## TGGT1_215590 (Succinate dehydrogenase [ubiquinone] flavoprotein subunit, mitochondrial), Toxoplasma gondii

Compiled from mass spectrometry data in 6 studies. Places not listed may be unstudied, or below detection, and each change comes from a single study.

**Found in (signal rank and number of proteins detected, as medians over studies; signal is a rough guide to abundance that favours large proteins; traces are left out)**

  tachyzoites: rank 320 of 4400 (3 studies, 270 to 440)
  cultured cells: rank 340 of 2600 (1 study)

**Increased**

  Toxoplasma gondii infection vs uninfected [cultured human cells]: quantified only in infected (n=6)

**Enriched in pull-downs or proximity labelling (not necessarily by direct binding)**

  SDHB-HA pull-down vs QCR2-HA pull-down [anti-HA immunoprecipitations from Toxoplasma gondii tachyzoites]: 26x (n=4)